Stress up-regulated Nod 19 protein (At5g61820) in Arabidopsis thaliana [AT5G61820]

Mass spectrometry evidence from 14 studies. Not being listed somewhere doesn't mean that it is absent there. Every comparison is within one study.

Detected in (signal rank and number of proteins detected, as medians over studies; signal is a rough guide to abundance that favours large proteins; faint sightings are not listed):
leaf epidermis; rank 1300 of 3700 (1 study)
leaf epidermis (Arabidopsis thaliana with Fusarium graminearum); rank 1400 of 3600 (1 study)
root; rank 2600 of 6600 (3 studies, 1700 to 2700)
seedling; rank 3000 of 5000 (5 studies, 1000 to 3500)
whole plant; rank 3100 of 4600 (1 study)

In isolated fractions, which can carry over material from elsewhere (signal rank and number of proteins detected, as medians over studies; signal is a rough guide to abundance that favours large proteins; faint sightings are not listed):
cultured cells, clathrin-coated vesicles; rank 120 of 3400 (1 study)
root, plasma membrane; rank 970 of 4800 (1 study)

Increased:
rosette leaves of Arabidopsis thaliana Col-0 plants | combined high light and chilling stress (72 h) vs control conditions, in Col-0 | quantified only in Col-0 stress (n=3)
seedlings of Arabidopsis thaliana Col-0 | 150 mM NaCl for 2 days vs untreated, in Col-0 | 1.8x (n=3)
seedlings of Arabidopsis thaliana bes1-D mutant | 150 mM NaCl for 2 days vs untreated, in bes1-D | 3.5x (n=3)
Arabidopsis thaliana Col-0 plants | nitrogen starvation vs control with nitrogen | 2.6x (n=4)
Arabidopsis thaliana plants | carbon starvation vs control with carbon, in atg5 knockout | 2.7x (n=4)
Arabidopsis thaliana plants | nitrogen starvation vs control with nitrogen, in atg7 knockout | 2x (n=4)
Arabidopsis thaliana plants | carbon starvation vs control with carbon, in atg8 nine-gene mutant | 1.6x (n=4)
Arabidopsis thaliana plants | nitrogen starvation vs control with nitrogen, in atg8 nine-gene mutant | 1.7x (n=4)

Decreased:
roots of 11-day-old Arabidopsis thaliana seedlings | 10 mM KNO3 vs 1 mM KNO3, in Col-0 wild type | 1.6x (n=4)
whole seedlings of Arabidopsis thaliana Col-0 grown 3 days in the dark | 72 h white light vs 0 h (etiolated) | 2.2x (n=3)
whole seedlings of Arabidopsis thaliana Col-0 grown 3 days in the dark | 96 h white light vs 0 h (etiolated) | 2.3x (n=3)
shoots of Arabidopsis thaliana seedlings | 48 h phosphate resupply vs continued phosphate starvation | 2.5x (n=4)